# CHLRE_07g349200v5, Uncharacterized protein, Chlamydomonas reinhardtii

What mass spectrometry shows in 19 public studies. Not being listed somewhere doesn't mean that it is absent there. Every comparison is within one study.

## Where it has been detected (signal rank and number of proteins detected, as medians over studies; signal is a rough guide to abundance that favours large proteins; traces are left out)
cultured cells [no. 810 of 2700 (15 studies, middle half 320 to 1600)]

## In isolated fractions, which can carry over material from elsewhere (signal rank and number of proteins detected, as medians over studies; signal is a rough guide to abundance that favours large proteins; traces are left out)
cultured cells, extracellular vesicles [no. 160 of 1400 (1 study)]
cultured cells, thylakoid membranes [no. 170 of 1300 (1 study)]
cultured cells, thylakoids [no. 350 of 2200 (1 study)]
thylakoids, BN-PAGE gel region [no. 210 of 820 (1 study)]

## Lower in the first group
high light for 24 h vs normal light, in Chlamydomonas reinhardtii cells grown photoautotrophically in TP medium (strains CC-124, CC-125 and CC-4375 IFT46::YFP): 1.6× (n=12)